# BASP1 (Brain abundant membrane attached signal protein 1), Cavia porcellus [A0A286XVQ3]

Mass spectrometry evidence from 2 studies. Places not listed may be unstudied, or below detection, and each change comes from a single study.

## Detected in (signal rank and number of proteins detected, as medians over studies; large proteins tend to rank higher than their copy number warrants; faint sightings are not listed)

• retina; no. 120 of 6600 (1 study)
• choroid; no. 280 of 6700 (1 study)
• sclera; no. 650 of 6100 (1 study)
• cochlea; no. 480 of 1300 (1 study)